Equus caballus BCKDHA – Uncharacterized protein

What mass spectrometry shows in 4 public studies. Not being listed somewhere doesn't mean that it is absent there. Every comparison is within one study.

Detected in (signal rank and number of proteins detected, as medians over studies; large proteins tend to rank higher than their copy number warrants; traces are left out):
right ventricle | rank 900 of 4600 (1 study)
right atrium | rank 900 of 3900 (2 studies, 870 to 930)
left ventricle | rank 950 of 3600 (2 studies, 950 to 960)
left atrium | rank 1100 of 3100 (3 studies, 960 to 1400)
deep digital flexor tendon | rank 2000 of 3900 (1 study)
common digital extensor tendon | rank 2200 of 3800 (1 study)
superficial digital flexor tendon | rank 2600 of 4600 (1 study)